Q4R4H6 – Brain cDNA, clone: QflA-11253, similar to human actin, gamma 1 (ACTG1), Macaca fascicularis

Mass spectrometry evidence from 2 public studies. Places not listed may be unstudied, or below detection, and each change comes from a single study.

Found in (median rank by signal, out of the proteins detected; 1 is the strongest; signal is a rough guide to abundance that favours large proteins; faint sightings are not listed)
- spinal cord — rank 210 of 5200 (1 study)
- cerebral cortex — rank 370 of 5300 (1 study)
- liver — rank 940 of 4300 (1 study)